## Angiotensin II infusion and the aortic proteome of Apoe-deficient mice

Angiotensin II infused into hyperlipidemic Apoe-/- mice is a standard model of abdominal aortic aneurysm. Lesions form mainly in the suprarenal aorta and often contain thrombus. Male mice received angiotensin II or saline by osmotic minipump for 14 or 28 days. The whole aorta was cut into eight segments, which are combined here.

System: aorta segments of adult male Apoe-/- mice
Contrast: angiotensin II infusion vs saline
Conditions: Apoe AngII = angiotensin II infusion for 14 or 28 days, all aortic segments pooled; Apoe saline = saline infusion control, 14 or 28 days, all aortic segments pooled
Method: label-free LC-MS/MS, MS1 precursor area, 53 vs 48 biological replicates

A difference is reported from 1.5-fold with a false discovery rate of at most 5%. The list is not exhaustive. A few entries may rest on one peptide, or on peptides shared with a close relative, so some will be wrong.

Of 1051 proteins tested, 141 were higher and 121 lower in “Apoe AngII” than in “Apoe saline”.

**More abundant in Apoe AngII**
Symbol	Protein name	Fold change	Replicates agreeing
Rps4x	Small ribosomal subunit protein eS4	6.4x	41/41
Lcp1	Plastin-2	4.3x	52/53
Fabp5	Fatty acid-binding protein 5	4x	52/53
Fgb	Fibrinogen beta chain	3.8x	51/53
Myh9	Myosin-9	3.6x	53/53
Uap1l1	UDP-N-acetylhexosamine pyrophosphorylase-like protein 1	3.5x	38/38
Fgg	Fibrinogen gamma chain	3.3x	50/53
Ctsb	Cathepsin B	3.3x	53/53
Anpep	Aminopeptidase N	3.1x	49/53
Serpinh1	Serpin H1	3.1x	52/53
Mrc2	C-type mannose receptor 2	3.1x	50/50
Snrpn	Small nuclear ribonucleoprotein-associated protein N	3.1x	26/28
Rcn3	Reticulocalbin-3	3x	51/53
Tpp1	Tripeptidyl-peptidase 1	3x	39/44
Fn1	Fibronectin	3x	53/53
Pls3	Plastin-3	2.9x	29/29
Rps19	Small ribosomal subunit protein eS19	2.9x	31/31
Ctsd	Cathepsin D	2.8x	53/53
Ddx5	DEAD (Asp-Glu-Ala-Asp) box polypeptide 5	2.7x	40/42
Copb2	Coatomer subunit beta'	2.6x	49/50
Fga	Fibrinogen alpha chain	2.6x	47/53
Dpp7	Dipeptidyl peptidase 2	2.6x	38/41
Thbs1	Thrombospondin 1	2.6x	51/53
Tpm4	Tropomyosin alpha-4 chain	2.6x	53/53
Lgals3	Galectin-3	2.5x	49/52
Rpl38	Large ribosomal subunit protein eL38	2.4x	45/47
Ctsh	Pro-cathepsin H	2.4x	36/37
Pdia6	Protein disulfide-isomerase A6	2.3x	53/53
Pcx	Pyruvate carboxylase	2.3x	42/52
Ckap4	Cytoskeleton-associated protein 4	2.3x	52/53
Serpinf1	Pigment epithelium-derived factor	2.3x	35/40
Rps25	Small ribosomal subunit protein eS25	2.2x	36/38
Fth1	Ferritin heavy chain	2.2x	39/47
C8a	Complement component C8 alpha chain	2.2x	26/27
Rps10	Small ribosomal subunit protein eS10	2.1x	41/44
Rpl23	Large ribosomal subunit protein uL14	2.1x	43/48
Rps16	Small ribosomal subunit protein uS9	2.1x	43/51
Ppib	Peptidyl-prolyl cis-trans isomerase B	2.1x	52/53
H6pd	GDH/6PGL endoplasmic bifunctional protein	2.1x	30/33
Ssr4	Signal sequence receptor, delta	2x	43/46
Lrrc59	Leucine-rich repeat-containing protein 59	2x	50/53
Ctsz	Cathepsin Z	2x	45/49
Eef1b	Elongation factor 1-beta	2x	42/48
Ldha	L-lactate dehydrogenase	2x	53/53
Glul	Glutamine synthetase	2x	47/53
Rps12	Small ribosomal subunit protein eS12	2x	51/53
Fasn	Fatty acid synthase	2x	46/53
Hnrnph2	Heterogeneous nuclear ribonucleoprotein H2	2x	27/29
Hsd17b12	Very-long-chain 3-oxoacyl-CoA reductase	1.9x	30/33
Hdlbp	Vigilin	1.9x	44/50
Eef1g	Elongation factor 1-gamma	1.9x	53/53
Sparc	SPARC	1.9x	50/52
Coro1a	Coronin-1A	1.9x	43/52
Hsd17b4	Peroxisomal multifunctional enzyme type 2	1.9x	34/38
Rps3	Small ribosomal subunit protein uS3	1.9x	52/53
Nucb2	Nucleobindin-2	1.9x	38/41
Iqgap1	Ras GTPase-activating-like protein IQGAP1	1.9x	52/53
Txndc5	Thioredoxin domain-containing protein 5	1.9x	49/53
Phb1	Prohibitin 1	1.8x	43/48
Hmgb1	High mobility group protein B1	1.8x	47/53
Rps15a	Small ribosomal subunit protein uS8	1.8x	45/48
Rpl5	Large ribosomal subunit protein uL18	1.8x	47/50
Npm1	Nucleophosmin	1.8x	51/53
Vwa5a	von Willebrand factor A domain-containing protein 5A	1.8x	48/53
Col6a3	Protein Col6a3	1.8x	32/32
Rpsa	Small ribosomal subunit protein uS2	1.8x	51/53
Pdia4	Protein disulfide-isomerase A4	1.8x	51/53
Rpl12	Large ribosomal subunit protein uL11	1.8x	52/53
Rps14	Small ribosomal subunit protein uS11	1.8x	47/50
Mpc2	Mitochondrial pyruvate carrier 2	1.8x	33/43
Isg15	Ubiquitin-like protein ISG15	1.7x	33/39
Copz1	Coatomer subunit zeta-1	1.7x	42/43
Asah1	Acid ceramidase	1.7x	38/47
Atp6v1a	V-type proton ATPase catalytic subunit A	1.7x	48/53
Atox1	Copper transport protein ATOX1	1.7x	43/52
Ca3	Carbonic anhydrase 3	1.7x	43/53
P4hb	Protein disulfide-isomerase	1.7x	50/53
Acat2	Acetyl-CoA acetyltransferase, cytosolic	1.7x	25/30
Lamp1	Lysosome-associated membrane glycoprotein 1	1.7x	51/53
Sec23a	Protein transport protein Sec23A	1.7x	45/50
Eif4a1	Eukaryotic initiation factor 4A-I	1.7x	50/52
Gstz1	Maleylacetoacetate isomerase	1.7x	34/36
C3	Complement C3	1.7x	46/53
Rps27	Small ribosomal subunit protein eS27	1.7x	39/44
Tmed7	Protein Tmed7	1.7x	33/38
Hnrnpu	Heterogeneous nuclear ribonucleoprotein U	1.7x	53/53
Eif3h	Eukaryotic translation initiation factor 3 subunit H	1.7x	28/31
Ephx2	Bifunctional epoxide hydrolase 2	1.7x	45/53
H1-5	Histone H1.5	1.7x	49/53
Rpl7	Large ribosomal subunit protein uL30	1.7x	47/52
Rplp1	Large ribosomal subunit protein P1	1.7x	49/53
Hsp90b1	Endoplasmin	1.7x	52/53
Igkc	Immunoglobulin kappa constant	1.7x	37/49
Rpn1	Dolichyl-diphosphooligosaccharide--protein glycosyltransferase subunit 1	1.6x	52/53
H3-5	Histone H3.3C	1.6x	49/53
Slc25a5	ADP/ATP translocase 2	1.6x	45/52
Rpl13	Large ribosomal subunit protein eL13	1.6x	43/50
Rpl8	Large ribosomal subunit protein uL2	1.6x	47/52
Rab10	Ras-related protein Rab-10	1.6x	34/39
Gm10288		1.6x	47/52
Fabp4	Fatty acid-binding protein, adipocyte	1.6x	42/53
Cct3	T-complex protein 1 subunit gamma	1.6x	47/52
Gm10020	Ribosomal protein L15	1.6x	37/44
Apoa2	Apolipoprotein A-II	1.6x	36/46
Gm6472		1.6x	48/53
Capg	Capping protein (Actin filament), gelsolin-like	1.6x	51/53
Mgp	Matrix Gla protein	1.6x	40/53
RTRAF	RNA transcription, translation and transport factor protein	1.6x	28/34
Tmod3	Tropomodulin-3	1.6x	30/39
Phb2	Prohibitin-2	1.6x	42/50
Hspa5	Endoplasmic reticulum chaperone BiP	1.6x	51/53
Prrc1	Protein PRRC1	1.6x	36/39
Ppa1	Inorganic pyrophosphatase	1.6x	43/52
Rpl4	Large ribosomal subunit protein uL4	1.6x	48/53
Cfp	Properdin	1.6x	27/34
Rpl18	Large ribosomal subunit protein eL18	1.6x	43/53
Copb1	Coatomer subunit beta	1.6x	48/49
Eif3i	Eukaryotic translation initiation factor 3 subunit I	1.6x	34/37
Pdia3	Protein disulfide-isomerase A3	1.6x	53/53
Glg1	Golgi apparatus protein 1	1.6x	41/47
Cfh	Complement factor H	1.6x	48/53
Cat	Catalase	1.6x	47/53
Srsf3	Serine/arginine-rich splicing factor 3	1.6x	49/53
Eif5	Eukaryotic translation initiation factor 5	1.6x	36/41
Ctsa	Lysosomal protective protein	1.6x	43/46
Rack1	Small ribosomal subunit protein RACK1	1.5x	45/53
Gpd1	Glycerol-3-phosphate dehydrogenase [NAD(+)], cytoplasmic	1.5x	37/52
F13a1	Coagulation factor XIII A chain	1.5x	43/53
Ighm	Immunoglobulin heavy constant mu	1.5x	41/53
Rab8b	Ras-related protein Rab-8B	1.5x	32/39
Ighg2c	Protein Ighg2c	1.5x	50/53
Slc16a1	Monocarboxylate transporter 1	1.5x	25/30
Scp2	Sterol carrier protein 2	1.5x	48/53
Prdx5	Peroxiredoxin-5, mitochondrial	1.5x	51/53
Rpl22	Large ribosomal subunit protein eL22	1.5x	38/45
Cotl1	Coactosin-like protein	1.5x	46/52
Pnp	Purine nucleoside phosphorylase	1.5x	47/53
Rps3a2	40S ribosomal protein S3a	1.5x	46/53
Set	Protein SET	1.5x	40/49
Hnrnpf	Heterogeneous nuclear ribonucleoprotein F	1.5x	47/52
Prkcsh	Glucosidase 2 subunit beta	1.5x	47/53

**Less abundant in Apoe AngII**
Gene	Name	Fold change	Replicates agreeing
Hp	Haptoglobin	3.8x	35/35
Dstn	Destrin	3.4x	53/53
Pgm5	Phosphoglucomutase-like protein 5	3.3x	44/45
Mylk	Myosin light chain kinase, smooth muscle	3.2x	49/50
Zyx	Zyxin	3.2x	53/53
Itga8	Integrin alpha-8	3.1x	44/45
Lmcd1	LIM and cysteine-rich domains protein 1	3.1x	49/51
Pawr	PRKC apoptosis WT1 regulator protein	2.9x	43/46
Tagln	Transgelin	2.9x	47/53
Dctn1	Dynactin subunit 1	2.8x	31/31
Pdlim7	PDZ and LIM domain protein 7	2.8x	52/53
Tns1	Tensin-1	2.8x	50/50
Cnn3	Calponin-3	2.7x	53/53
Lpp	Lipoma-preferred partner homolog	2.7x	52/53
Smtn	Smoothelin	2.7x	48/50
Kank2	KN motif and ankyrin repeat domain-containing protein 2	2.7x	20/28
Ltbp4	Latent-transforming growth factor beta-binding protein 4	2.7x	52/52
Inmt	Indolethylamine N-methyltransferase	2.7x	24/24
Pebp1	Phosphatidylethanolamine-binding protein 1	2.7x	40/46
Csrp1	Cysteine and glycine-rich protein 1	2.7x	50/53
Bcam	Basal cell adhesion molecule	2.7x	46/48
Vcl	Vinculin	2.6x	52/53
Cnn1	Calponin-1	2.6x	46/53
Tagln2	Transgelin-2	2.6x	51/53
Cavin3	Caveolae-associated protein 3	2.6x	52/53
Myl9	Myosin regulatory light polypeptide 9	2.6x	53/53
Tgfb1i1	Transforming growth factor beta-1-induced transcript 1 protein	2.5x	50/53
Plin4	Perilipin-4	2.5x	46/47
Aoc3	Amine oxidase [copper-containing] 3	2.4x	53/53
Pdlim3	PDZ and LIM domain protein 3	2.4x	31/41
Tppp3	Tubulin polymerization-promoting protein family member 3	2.4x	49/49
Ogn	Mimecan	2.4x	50/51
Ppp1cb	Serine/threonine-protein phosphatase PP1-beta catalytic subunit	2.3x	49/50
Pdlim4	PDZ and LIM domain protein 4	2.3x	33/33
Pygm	Glycogen phosphorylase, muscle form	2.2x	22/30
Gstm1	Glutathione S-transferase Mu 1	2.2x	53/53
Hspa2	Heat shock-related 70 kDa protein 2	2.2x	47/47
Tnxb	Protein Tnxb	2.2x	29/29
Fmo2	Dimethylaniline monooxygenase [N-oxide-forming] 2	2.2x	51/51
Fermt2	Fermitin family homolog 2	2.1x	52/53
Enah	Protein enabled homolog	2.1x	35/39
Sgce	Epsilon-sarcoglycan	2.1x	7/9
Cavin1	Caveolae-associated protein 1	2.1x	51/53
Adh5	Alcohol dehydrogenase class-3	2.1x	44/47
Ckb	Creatine kinase B-type	2.1x	48/53
Stau1	Double-stranded RNA-binding protein Staufen homolog 1	2.1x	28/40
Anxa11	Annexin A11	2x	52/52
Pdlim1	PDZ and LIM domain protein 1	2x	51/53
Tes	Putative uncharacterized protein Tes	2x	39/42
Sorbs1	Sorbin and SH3 domain-containing protein 1	2x	27/30
Pgrmc1	Membrane-associated progesterone receptor component 1	2x	18/20
Crip2	Cysteine-rich protein 2	2x	51/53
Gstp1	Glutathione S-transferase P 1	2x	53/53
Eml2	Echinoderm microtubule-associated protein-like 2	1.9x	51/52
Lmod1	Leiomodin-1	1.9x	46/50
Myh11	Myosin-11	1.9x	43/53
Snx3	Sorting nexin 3	1.9x	26/27
Mcam	Cell surface glycoprotein MUC18	1.9x	43/52
Sgta	Small glutamine-rich tetratricopeptide repeat-containing protein alpha	1.9x	25/30
Tgm2	Protein-glutamine gamma-glutamyltransferase 2	1.9x	47/53
Entpd2	Ectonucleoside triphosphate diphosphohydrolase 2	1.9x	46/52
Cd200	OX-2 membrane glycoprotein	1.8x	39/40
Fblim1	Filamin-binding LIM protein 1	1.8x	45/53
Sgcd	Delta-sarcoglycan	1.8x	42/44
Cuta	Protein CutA	1.8x	47/49
Rbp1	Retinol-binding protein 1	1.8x	25/27
Parva	Alpha-parvin	1.8x	48/52
Txn	Thioredoxin	1.8x	49/53
Hspb1	Heat shock protein beta-1	1.8x	40/53
Dpep1	Dipeptidase 1	1.8x	23/32
Fbln5	Fibulin-5	1.8x	48/53
Lum	Lumican	1.7x	45/53
Utrn	Protein Utrn	1.7x	35/40
Csrp2	Cysteine and glycine-rich protein 2	1.7x	44/53
Cald1	Protein Cald1	1.7x	37/47
Gdi1	Rab GDP dissociation inhibitor alpha	1.7x	45/49
Crk	Adapter molecule crk	1.7x	28/29
Slmap	Sarcolemmal membrane-associated protein	1.7x	8/8
Clic4	Chloride intracellular channel protein 4	1.7x	45/53
Ppp1r14a	Protein phosphatase 1 regulatory subunit 14A	1.7x	25/27
Itgb1	Integrin beta-1	1.7x	52/53
Synpo2	Synaptopodin-2	1.7x	20/20
Pak2	Serine/threonine-protein kinase PAK 2	1.7x	34/38
Slc25a20	Mitochondrial carnitine/acylcarnitine carrier protein	1.6x	27/31
Wdr1	WD repeat-containing protein 1	1.6x	51/53
Dmd	Dystrophin	1.6x	10/11
Sun2	SUN domain-containing protein 2	1.6x	32/43
Selenbp1	Methanethiol oxidase	1.6x	25/29
Ywhaq	14-3-3 protein theta	1.6x	50/53
Cdh13	Cadherin-13	1.6x	35/50
Gng12	Guanine nucleotide-binding protein G(I)/G(S)/G(O) subunit gamma-12	1.6x	37/40
Dcn	Decorin	1.6x	43/53
Rsu1	Ras suppressor protein 1	1.6x	51/53
Map1b	Microtubule-associated protein 1B	1.6x	33/35
Sgcb	Beta-sarcoglycan	1.6x	39/41
Cspg4	Chondroitin sulfate proteoglycan 4	1.6x	47/53
Jph2	Junctophilin-2	1.6x	23/26
Efemp1	EGF-containing fibulin-like extracellular matrix protein 1	1.6x	42/52
Coro1c	Coronin-1C	1.6x	48/53
Oxct1	Succinyl-CoA:3-ketoacid coenzyme A transferase 1, mitochondrial	1.6x	50/53
Plcd1	1-phosphatidylinositol 4,5-bisphosphate phosphodiesterase delta-1	1.6x	40/46
Cacna2d1	Voltage-dependent calcium channel subunit alpha-2/delta-1	1.6x	32/35
Qdpr	Dihydropteridine reductase	1.6x	31/39
Ilk	Scaffold protein ILK	1.6x	48/53
Cst3	Cystatin-C	1.6x	27/33
Cfl2	Cofilin-2	1.6x	40/50
Fkbp1a	Peptidyl-prolyl cis-trans isomerase FKBP1A	1.6x	35/42
Bag3	BAG family molecular chaperone regulator 3	1.5x	17/21
Hnrnph3	MCG11326, isoform CRA_a	1.5x	25/29
Nptn	Neuroplastin	1.5x	42/47
Cap2	Adenylyl cyclase-associated protein 2	1.5x	25/25
Mrvi1	MRV integration site 1, isoform CRA_b	1.5x	14/19
Vasp	Vasodilator-stimulated phosphoprotein	1.5x	44/52
Cnn2	Calponin-2	1.5x	47/53
Cav1	Caveolin-1	1.5x	44/52
Ndufb9	NADH dehydrogenase [ubiquinone] 1 beta subcomplex subunit 9	1.5x	31/34
Ppia	Peptidyl-prolyl cis-trans isomerase A	1.5x	51/53
Cpa3	Mast cell carboxypeptidase A	1.5x	25/27
Tpm2	Tropomyosin beta chain	1.5x	26/32
Tln1	Talin-1	1.5x	50/53
Susd5	Sushi domain containing 5	1.5x	22/28

Contractile smooth muscle proteins are lower with angiotensin II, including transgelin, calponin-1, Myl9, Mylk, smoothelin and leiomodin-1, which fits loss or dedifferentiation of medial smooth muscle cells. Higher levels of lysosomal cathepsins B, D and H, leukocyte plastin-2 and galectin-3 indicate macrophage infiltration, and fibrinogen chains, fibronectin and thrombospondin-1 indicate thrombus and matrix remodelling. Because all segments and both time points are combined, and the treated group includes a few intraluminal thrombus samples, regional effects are diluted and coagulation proteins may be somewhat inflated. The replicates are aortic segments, several from each of only a few mice, so they represent far fewer animals than their number suggests.